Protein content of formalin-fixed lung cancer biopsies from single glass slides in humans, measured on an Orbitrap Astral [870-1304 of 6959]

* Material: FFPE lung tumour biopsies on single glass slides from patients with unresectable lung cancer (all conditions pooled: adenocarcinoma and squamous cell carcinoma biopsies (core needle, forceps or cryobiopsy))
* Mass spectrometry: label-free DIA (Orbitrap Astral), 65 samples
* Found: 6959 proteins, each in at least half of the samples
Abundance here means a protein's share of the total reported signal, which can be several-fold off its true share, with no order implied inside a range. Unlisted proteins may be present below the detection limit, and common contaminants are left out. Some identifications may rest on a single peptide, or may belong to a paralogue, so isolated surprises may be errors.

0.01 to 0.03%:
symbol,name
A2ML1,Alpha-2-macroglobulin-like protein 1
AARS1,"Alanine--tRNA ligase, cytoplasmic"
ACAT2,"Acetyl-CoA acetyltransferase, cytosolic"
ACIN1,Apoptotic chromatin condensation inducer in the nucleus
ACOT9,"Acyl-coenzyme A thioesterase 9, mitochondrial"
ACSL1,Long-chain-fatty-acid--CoA ligase 1
ADGB,Androglobin
ADH1B,All-trans-retinol dehydrogenase [NAD(+)] ADH1B
ADSS2,Adenylosuccinate synthetase isozyme 2
AEBP1,Adipocyte enhancer-binding protein 1
AHNAK2,Protein AHNAK2
AHSA1,Activator of 90 kDa heat shock protein ATPase homolog 1
AIFM1,"Apoptosis-inducing factor 1, mitochondrial"
AIMP1,Aminoacyl tRNA synthase complex-interacting multifunctional protein 1
AK1,Adenylate kinase isoenzyme 1
AKR1B1,Aldo-keto reductase family 1 member B1
ALDH3A2,Aldehyde dehydrogenase family 3 member A2
ALDH6A1,"Methylmalonate-semialdehyde/malonate-semialdehyde dehydrogenase [acylating], mitochondrial"
ALDH7A1,Alpha-aminoadipic semialdehyde dehydrogenase
ALDOC,Fructose-bisphosphate aldolase C
ALOX5AP,Arachidonate 5-lipoxygenase-activating protein
ANK1,Ankyrin-1
ANP32E,Acidic leucine-rich nuclear phosphoprotein 32 family member E
AP1B1,AP-1 complex subunit beta-1
AP2A1,AP-2 complex subunit alpha-1
AP2B1,AP-2 complex subunit beta
AP2M1,AP-2 complex subunit mu
APOC1,Apolipoprotein C-I
APOC3,Apolipoprotein C-III
ARF5,ADP-ribosylation factor 5
ARF6,ADP-ribosylation factor 6
ARPC1B,Actin-related protein 2/3 complex subunit 1B
ARPC5,Actin-related protein 2/3 complex subunit 5
ASB6,Ankyrin repeat and SOCS box protein 6
ATP1B1,Sodium/potassium-transporting ATPase subunit beta-1
ATP1B3,Sodium/potassium-transporting ATPase subunit beta-3
ATP2A3,Sarcoplasmic/endoplasmic reticulum calcium ATPase 3
ATP5PF,"ATP synthase peripheral stalk subunit F6, mitochondrial"
ATP6V0D1,V-type proton ATPase subunit d 1
ATP6V1E1,V-type proton ATPase subunit E 1
ATP6V1G1,V-type proton ATPase subunit G 1
ATXN2L,Ataxin-2-like protein
AZGP1,Zinc-alpha-2-glycoprotein
BCLAF1,Bcl-2-associated transcription factor 1
BLVRA,Biliverdin reductase A
BPIFB1,BPI fold-containing family B member 1
BRK1,Protein BRICK1
BSG,Basigin
BTF3L4,Transcription factor BTF3 homolog 4
BUB3,Mitotic checkpoint protein BUB3
BZW1,eIF5-mimic protein 2
C1QC,Complement C1q subcomponent subunit C
CACNA1G,Voltage-dependent T-type calcium channel subunit alpha-1G
CARHSP1,Calcium-regulated heat-stable protein 1
CAVIN2,Caveolae-associated protein 2
CCAR2,Cell cycle and apoptosis regulator protein 2
CCDC124,Coiled-coil domain-containing protein 124
CD14,Monocyte differentiation antigen CD14
CD63,CD63 antigen
CD99,CD99 antigen
CDH1,Cadherin-1
CENPF,Centromere protein F
CHCHD2,Coiled-coil-helix-coiled-coil-helix domain-containing protein 2
CHMP2A,Charged multivesicular body protein 2a
CHMP4B,Charged multivesicular body protein 4b
CISD1,CDGSH iron-sulfur domain-containing protein 1
CNN2,Calponin-2
CNP,"2',3'-cyclic-nucleotide 3'-phosphodiesterase"
COL16A1,Collagen alpha-1(XVI) chain
COL5A1,Collagen alpha-1(V) chain
COL5A3,Collagen alpha-3(V) chain
COMT,Catechol O-methyltransferase
COPE,Coatomer subunit epsilon
CORO1C,Coronin-1C
CP,Ceruloplasmin
CPSF6,Cleavage and polyadenylation specificity factor subunit 6
CPT1A,"Carnitine O-palmitoyltransferase 1, liver isoform"
CSE1L,Exportin-2
CTSC,Dipeptidyl peptidase 1
CYBA,Cytochrome b-245 light chain
CYBRD1,Plasma membrane ascorbate-dependent reductase CYBRD1
CYFIP1,Cytoplasmic FMR1-interacting protein 1
DAZAP1,DAZ-associated protein 1
DBN1,Drebrin
DBNL,Drebrin-like protein
DCN,Decorin
DCTN2,Dynactin subunit 2
DDAH2,Putative hydrolase DDAH2
DDRGK1,DDRGK domain-containing protein 1
DECR1,"2,4-dienoyl-CoA reductase [(3E)-enoyl-CoA-producing], mitochondrial"
DEK,Protein DEK
DKC1,H/ACA ribonucleoprotein complex subunit DKC1
DNAJA2,DnaJ homolog subfamily A member 2
DNAJB11,DnaJ homolog subfamily B member 11
DNM1L,Dynamin-1-like protein
DPP7,Dipeptidyl peptidase 2
DPT,Dermatopontin
DR1,Protein Dr1
DTYMK,Thymidylate kinase
DYNC1H1,Cytoplasmic dynein 1 heavy chain 1
DYNC1I2,Cytoplasmic dynein 1 intermediate chain 2
DYNC1LI2,Cytoplasmic dynein 1 light intermediate chain 2
DZIP3,E3 ubiquitin-protein ligase DZIP3
ECI1,"Enoyl-CoA delta isomerase 1, mitochondrial"
EEF1B2,Elongation factor 1-beta
EFL1,Elongation factor-like GTPase 1
EFTUD2,116 kDa U5 small nuclear ribonucleoprotein component
EHD1,EH domain-containing protein 1
EHD4,EH domain-containing protein 4
EIF2S2,Eukaryotic translation initiation factor 2 subunit 2
EIF2S3,Eukaryotic translation initiation factor 2 subunit 3
EIF3B,Eukaryotic translation initiation factor 3 subunit B
EIF3D,Eukaryotic translation initiation factor 3 subunit D
EIF3E,Eukaryotic translation initiation factor 3 subunit E
EIF3J,Eukaryotic translation initiation factor 3 subunit J
EIF3K,Eukaryotic translation initiation factor 3 subunit K
EIF3L,Eukaryotic translation initiation factor 3 subunit L
EIF6,Eukaryotic translation initiation factor 6
ELN,Elastin
EML2,Echinoderm microtubule-associated protein-like 2
EML4,Echinoderm microtubule-associated protein-like 4
ENSA,Alpha-endosulfine
EPB41L2,Band 4.1-like protein 2
ERLIN2,Erlin-2
ERP29,Endoplasmic reticulum resident protein 29
EXOC8,Exocyst complex component 8
FAM162A,Protein FAM162A
FARSA,Phenylalanine--tRNA ligase alpha subunit
FARSB,Phenylalanine--tRNA ligase beta subunit
FASN,Fatty acid synthase
FBLN2,Fibulin-2
FBP1,"Fructose-1,6-bisphosphatase 1"
FCER1G,High affinity immunoglobulin epsilon receptor subunit gamma
FDPS,Farnesyl pyrophosphate synthase
FDXR,"NADPH:adrenodoxin oxidoreductase, mitochondrial"
FHL1,Four and a half LIM domains protein 1
FHL2,Four and a half LIM domains protein 2
FIBIN,Fin bud initiation factor homolog
FKBP11,Peptidyl-prolyl cis-trans isomerase FKBP11
FKBP4,Peptidyl-prolyl cis-trans isomerase FKBP4
FLNC,Filamin-C
FLOT1,Flotillin-1
FUBP3,Far upstream element-binding protein 3
GAA,Lysosomal alpha-glucosidase
GAR1,H/ACA ribonucleoprotein complex subunit 1
GARS1,Glycine--tRNA ligase
GATD3,"Glutamine amidotransferase-like class 1 domain-containing protein 3, mitochondrial"
GBP1,Guanylate-binding protein 1
GC,Vitamin D-binding protein
GCA,Grancalcin
GCLC,Glutamate--cysteine ligase catalytic subunit
GCN1,Stalled ribosome sensor GCN1
GDI1,Rab GDP dissociation inhibitor alpha
GFPT1,Glutamine--fructose-6-phosphate aminotransferase [isomerizing] 1
GFUS,GDP-L-fucose synthase
GLG1,Golgi apparatus protein 1
GLIPR2,Golgi-associated plant pathogenesis-related protein 1
GLO1,Lactoylglutathione lyase
GLRX,Glutaredoxin-1
GLRX3,Glutaredoxin-3
GM2A,Ganglioside GM2 activator
GMPS,GMP synthase [glutamine-hydrolyzing]
GNAI3,Guanine nucleotide-binding protein G(i) subunit alpha-3
GNB1,Guanine nucleotide-binding protein G(I)/G(S)/G(T) subunit beta-1
GNL1,Guanine nucleotide-binding protein-like 1
GSPT1,Eukaryotic peptide chain release factor GTP-binding subunit ERF3A
GSS,Glutathione synthetase
H2AX,Histone H2AX
HACD3,Very-long-chain (3R)-3-hydroxyacyl-CoA dehydratase 3
HARS1,"Histidine--tRNA ligase, cytoplasmic"
HCLS1,Hematopoietic lineage cell-specific protein
HDAC1,Histone deacetylase 1
HINT2,Adenosine 5'-monophosphoramidase HINT2
HLA-DQA1,"HLA class II histocompatibility antigen, DQ alpha 1 chain"
HM13,Signal peptide peptidase
HMGCL,"Hydroxymethylglutaryl-CoA lyase, mitochondrial"
HNRNPAB,Heterogeneous nuclear ribonucleoprotein A/B
HNRNPUL1,Heterogeneous nuclear ribonucleoprotein U-like protein 1
HPRT1,Hypoxanthine-guanine phosphoribosyltransferase
HSD17B4,Peroxisomal multifunctional enzyme type 2
HSPA4,Heat shock 70 kDa protein 4
HSPH1,Heat shock protein 105 kDa
IARS1,"Isoleucine--tRNA ligase, cytoplasmic"
IARS2,"Isoleucine--tRNA ligase, mitochondrial"
IDH3A,"Isocitrate dehydrogenase [NAD] subunit alpha, mitochondrial"
IFI16,Gamma-interferon-inducible protein 16
IFT81,Intraflagellar transport protein 81 homolog
IGFBP7,Insulin-like growth factor-binding protein 7
IGHD,Immunoglobulin heavy constant delta
IGHV3-7,Immunoglobulin heavy variable 3-7
IGHV6-1,Immunoglobulin heavy variable 6-1
IGLL5,Immunoglobulin lambda-like polypeptide 5
IGLV1-51,Immunoglobulin lambda variable 1-51
ILK,Scaffold protein ILK
IST1,IST1 homolog
ITGA6,Integrin alpha-6
ITGAM,Integrin alpha-M
ITGB3,Integrin beta-3
ITGB4,Integrin beta-4
IVD,"Isovaleryl-CoA dehydrogenase, mitochondrial"
JPT2,Jupiter microtubule associated homolog 2
KARS1,Lysine--tRNA ligase
KDM3B,Lysine-specific demethylase 3B
KNG1,Kininogen-1
KTN1,Kinectin
LAMB2,Laminin subunit beta-2
LAMB3,Laminin subunit beta-3
LAMTOR4,Ragulator complex protein LAMTOR4
LARS1,"Leucine--tRNA ligase, cytoplasmic"
LEMD2,LEM domain-containing protein 2
LIMA1,LIM domain and actin-binding protein 1
LIMS1,LIM and senescent cell antigen-like-containing domain protein 1
LMCD1,LIM and cysteine-rich domains protein 1
LRP1,Prolow-density lipoprotein receptor-related protein 1
LRPPRC,"Leucine-rich PPR motif-containing protein, mitochondrial"
LRRC10B,Leucine-rich repeat-containing protein 10B
LRRC47,Leucine-rich repeat-containing protein 47
LSM3,U6 snRNA-associated Sm-like protein LSm3
LSM6,U6 snRNA-associated Sm-like protein LSm6
LSM7,U6 snRNA-associated Sm-like protein LSm7
LYPLA1,Acyl-protein thioesterase 1
M6PR,Cation-dependent mannose-6-phosphate receptor
MAOA,Amine oxidase [flavin-containing] A
MARCKSL1,MARCKS-related protein
MCAM,Cell surface glycoprotein MUC18
MCM3,DNA replication licensing factor MCM3
MCM7,DNA replication licensing factor MCM7
MCTS1,Malignant T-cell-amplified sequence 1
MDFIC,MyoD family inhibitor domain-containing protein
ME2,"NAD-dependent malic enzyme, mitochondrial"
MICOS13,MICOS complex subunit MIC13
MLEC,Malectin
MMP12,Macrophage metalloelastase
MMP9,Matrix metalloproteinase-9
MTHFD1,"C-1-tetrahydrofolate synthase, cytoplasmic"
MTPN,Myotrophin
MUC5B,Mucin-5B
MX1,Interferon-induced GTP-binding protein Mx1
MYDGF,Myeloid-derived growth factor
MYLK,"Myosin light chain kinase, smooth muscle"
MYO1B,Unconventional myosin-Ib
MYO1C,Unconventional myosin-Ic
MYO1D,Unconventional myosin-Id
NAIP,Baculoviral IAP repeat-containing protein 1
NAP1L1,Nucleosome assembly protein 1-like 1
NAPA,Alpha-soluble NSF attachment protein
NARS1,"Asparagine--tRNA ligase, cytoplasmic"
NDRG1,Protein NDRG1
NDUFA10,"NADH dehydrogenase [ubiquinone] 1 alpha subcomplex subunit 10, mitochondrial"
NDUFA2,NADH dehydrogenase [ubiquinone] 1 alpha subcomplex subunit 2
NDUFA5,NADH dehydrogenase [ubiquinone] 1 alpha subcomplex subunit 5
NDUFB10,NADH dehydrogenase [ubiquinone] 1 beta subcomplex subunit 10
NDUFB11,"NADH dehydrogenase [ubiquinone] 1 beta subcomplex subunit 11, mitochondrial"
NDUFB3,NADH dehydrogenase [ubiquinone] 1 beta subcomplex subunit 3
NDUFC2,NADH dehydrogenase [ubiquinone] 1 subunit C2
NDUFS1,"NADH-ubiquinone oxidoreductase 75 kDa subunit, mitochondrial"
NDUFS3,"NADH dehydrogenase [ubiquinone] iron-sulfur protein 3, mitochondrial"
NDUFV2,"NADH dehydrogenase [ubiquinone] flavoprotein 2, mitochondrial"
NECAB2,N-terminal EF-hand calcium-binding protein 2
NMT1,Glycylpeptide N-tetradecanoyltransferase 1
NNMT,Nicotinamide N-methyltransferase
NNT,"NAD(P) transhydrogenase, mitochondrial"
NOP58,Nucleolar protein 58
NPC2,NPC intracellular cholesterol transporter 2
NPEPPS,Puromycin-sensitive aminopeptidase
NPTN,Neuroplastin
NSDHL,"Sterol-4-alpha-carboxylate 3-dehydrogenase, decarboxylating"
NSF,Vesicle-fusing ATPase
NUDC,Nuclear migration protein nudC
NUDT21,Cleavage and polyadenylation specificity factor subunit 5
NUMA1,Nuclear mitotic apparatus protein 1
NUP93,Nuclear pore complex protein Nup93
OCIAD1,OCIA domain-containing protein 1
OLA1,Obg-like ATPase 1
PACSIN2,Protein kinase C and casein kinase substrate in neurons protein 2
PAFAH1B1,Platelet-activating factor acetylhydrolase IB subunit beta
PAFAH1B3,Platelet-activating factor acetylhydrolase IB subunit alpha1
PARVA,Alpha-parvin
PCK2,"Phosphoenolpyruvate carboxykinase [GTP], mitochondrial"
PCYT1A,Choline-phosphate cytidylyltransferase A
PDCD4,Programmed cell death protein 4
PDCD6,Programmed cell death protein 6
PDLIM3,PDZ and LIM domain protein 3
PDLIM4,PDZ and LIM domain protein 4
PECAM1,Platelet endothelial cell adhesion molecule
PFKL,"ATP-dependent 6-phosphofructokinase, liver type"
PFKP,"ATP-dependent 6-phosphofructokinase, platelet type"
PFN2,Profilin-2
PGM5,Phosphoglucomutase-like protein 5
PGRMC2,Membrane-associated progesterone receptor component 2
PHAF1,Phagosome assembly factor 1
PHF5A,PHD finger-like domain-containing protein 5A
PIGR,Polymeric immunoglobulin receptor
PITPNB,Phosphatidylinositol transfer protein beta isoform
PITRM1,"Presequence protease, mitochondrial"
PLD3,5'-3' exonuclease PLD3
PLEKHO2,Pleckstrin homology domain-containing family O member 2
PLIN3,Perilipin-3
PLOD3,Multifunctional procollagen lysine hydroxylase and glycosyltransferase LH3
PLPBP,Pyridoxal phosphate homeostasis protein
PNN,Pinin
PNP,Purine nucleoside phosphorylase
PODN,Podocan
POR,NADPH--cytochrome P450 reductase
PPA2,"Inorganic pyrophosphatase 2, mitochondrial"
PPIH,Peptidyl-prolyl cis-trans isomerase H
PPP1CA,Serine/threonine-protein phosphatase PP1-alpha catalytic subunit
PRKACB,cAMP-dependent protein kinase catalytic subunit beta
PRKAR1A,cAMP-dependent protein kinase type I-alpha regulatory subunit
PRPS1,Ribose-phosphate pyrophosphokinase 1
PRR14,Proline-rich protein 14
PSMA6,Proteasome subunit alpha type-6
PSMB3,Proteasome subunit beta type-3
PSMB6,Proteasome subunit beta type-6
PSMB7,Proteasome subunit beta type-7
PSMB9,Proteasome subunit beta type-9
PSMC3,26S proteasome regulatory subunit 6A
PSMC5,26S proteasome regulatory subunit 8
PSMD11,26S proteasome non-ATPase regulatory subunit 11
PSMD12,26S proteasome non-ATPase regulatory subunit 12
PSMD2,26S proteasome non-ATPase regulatory subunit 2
PSMD3,26S proteasome non-ATPase regulatory subunit 3
PSMD4,26S proteasome non-ATPase regulatory subunit 4
PSMD5,26S proteasome non-ATPase regulatory subunit 5
PSMD6,26S proteasome non-ATPase regulatory subunit 6
PSMD8,26S proteasome non-ATPase regulatory subunit 8
PSMD9,26S proteasome non-ATPase regulatory subunit 9
PTPRC,Receptor-type tyrosine-protein phosphatase C
PUF60,Poly(U)-binding-splicing factor PUF60
PYCARD,Apoptosis-associated speck-like protein containing a CARD
QARS1,Glutamine--tRNA ligase
RABL3,Rab-like protein 3
RAP2B,Ras-related protein Rap-2b
RARS1,"Arginine--tRNA ligase, cytoplasmic"
RBBP4,Histone-binding protein RBBP4
RBM3,RNA-binding protein 3
RCN3,Reticulocalbin-3
RECQL,ATP-dependent DNA helicase Q1
RELA,Transcription factor p65
RNPEP,Aminopeptidase B
RPL10,Large ribosomal subunit protein uL16
RPS24,Small ribosomal subunit protein eS24
RSL1D1,Ribosomal L1 domain-containing protein 1
RTN3,Reticulon-3
S100A13,Protein S100-A13
S100A16,Protein S100-A16
SAFB,Scaffold attachment factor B1
SAP18,Histone deacetylase complex subunit SAP18
SAR1B,Small COPII coat GTPase SAR1B
SARNP,SAP domain-containing ribonucleoprotein
SBDS,Ribosome maturation protein SBDS
SCGB2A2,Mammaglobin-A
SCP2,Sterol carrier protein 2
SCPEP1,Retinoid-inducible serine carboxypeptidase
SDHB,"Succinate dehydrogenase [ubiquinone] iron-sulfur subunit, mitochondrial"
SEC11C,Signal peptidase complex catalytic subunit SEC11C
SEC23A,Protein transport protein Sec23A
SEC23B,Protein transport protein Sec23B
SELENOH,Selenoprotein H
SERPINF2,Alpha-2-antiplasmin
SF3A1,Splicing factor 3A subunit 1
SF3B1,Splicing factor 3B subunit 1
SFXN3,Sideroflexin-3
SH3GL1,Endophilin-A2
SLC25A1,"Tricarboxylate transport protein, mitochondrial"
SLC25A11,Mitochondrial 2-oxoglutarate/malate carrier protein
SLC2A3,"Solute carrier family 2, facilitated glucose transporter member 3"
SLC35B2,Adenosine 3'-phospho 5'-phosphosulfate transporter 1
SLC3A2,Amino acid transporter heavy chain SLC3A2
SLIRP,"SRA stem-loop-interacting RNA-binding protein, mitochondrial"
SNAP23,Synaptosomal-associated protein 23
SNRPG,Small nuclear ribonucleoprotein G
SNU13,NHP2-like protein 1
SNX12,Sorting nexin-12
SNX5,Sorting nexin-5
SNX6,Sorting nexin-6
SOD1,Superoxide dismutase [Cu-Zn]
SPTB,"Spectrin beta chain, erythrocytic"
SRP68,Signal recognition particle subunit SRP68
SRPK2,SRSF protein kinase 2
SRPRB,Signal recognition particle receptor subunit beta
SRRM2,Serine/arginine repetitive matrix protein 2
SRRT,Serrate RNA effector molecule homolog
SSB,Lupus La protein
SSRP1,FACT complex subunit SSRP1
STOML2,"Stomatin-like protein 2, mitochondrial"
STT3B,Dolichyl-diphosphooligosaccharide--protein glycosyltransferase subunit STT3B
SUCLG2,"Succinate--CoA ligase [GDP-forming] subunit beta, mitochondrial"
SUMO1,Small ubiquitin-related modifier 1
SUN2,SUN domain-containing protein 2
SYNGR2,Synaptogyrin-2
TAP2,Antigen peptide transporter 2
TAPBP,Tapasin
TBXT,T-box transcription factor T
TCP1,T-complex protein 1 subunit alpha
TECR,Very-long-chain enoyl-CoA reductase
TIMM9,Mitochondrial import inner membrane translocase subunit Tim9
TM9SF2,Transmembrane 9 superfamily member 2
TM9SF4,Transmembrane 9 superfamily member 4
TMED10,Transmembrane emp24 domain-containing protein 10
TMED5,Transmembrane emp24 domain-containing protein 5
TMED9,Transmembrane emp24 domain-containing protein 9
TMEM123,Porimin
TMEM205,Transmembrane protein 205
TNKS1BP1,182 kDa tankyrase-1-binding protein
TOMM40,Mitochondrial import receptor subunit TOM40 homolog
TOMM70,Mitochondrial import receptor subunit TOM70
TPT1,Translationally-controlled tumor protein
TRIM29,Tripartite motif-containing protein 29
TSPO,translocator protein
TST,Thiosulfate sulfurtransferase
TTR,Transthyretin
TXNDC12,Thioredoxin domain-containing protein 12
U2AF2,Splicing factor U2AF 65 kDa subunit
UBE2D2,Ubiquitin-conjugating enzyme E2 D2
UBE2I,SUMO-conjugating enzyme UBC9
UBE2L3,Ubiquitin-conjugating enzyme E2 L3
UBE2M,NEDD8-conjugating enzyme Ubc12
UBQLN1,Ubiquilin-1
UFL1,E3 UFM1-protein ligase 1
UFM1,Ubiquitin-fold modifier 1
UQCRQ,Cytochrome b-c1 complex subunit 8
VAPB,Vesicle-associated membrane protein-associated protein B/C
VARS1,Valine--tRNA ligase
VPS35,Vacuolar protein sorting-associated protein 35
VTA1,Vacuolar protein sorting-associated protein VTA1 homolog
VWF,von Willebrand factor
WAC,WW domain-containing adapter protein with coiled-coil
XPO1,Exportin-1
YARS1,"Tyrosine--tRNA ligase, cytoplasmic"
YBX3,Y-box-binding protein 3
YES1,Tyrosine-protein kinase Yes
ZMPSTE24,CAAX prenyl protease 1 homolog
ZNF148,Zinc finger protein 148
ZNF250,Zinc finger protein 250